Equus caballus PRKAR2B Protein kinase cAMP-dependent type II regulatory subunit beta

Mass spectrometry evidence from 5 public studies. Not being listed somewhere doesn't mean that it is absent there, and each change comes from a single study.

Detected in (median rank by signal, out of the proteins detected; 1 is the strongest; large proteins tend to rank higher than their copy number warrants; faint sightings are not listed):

- left atrium	#730 of 3100 (3 studies, 480 to 1700)
- right ventricle	#930 of 4600 (1 study)
- left ventricle	#1200 of 4500 (1 study)
- right atrium	#1300 of 3900 (2 studies, 810 to 1900)
- common digital extensor tendon	#1500 of 3800 (1 study)
- myofibroblasts	#1400 of 3200 (1 study)
- superficial digital flexor tendon	#1900 of 4600 (1 study)
- deep digital flexor tendon	#2100 of 3900 (1 study)

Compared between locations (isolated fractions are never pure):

- deep digital flexor tendon vs common digital extensor tendon — Equus caballus — 1.6x lower (n=19)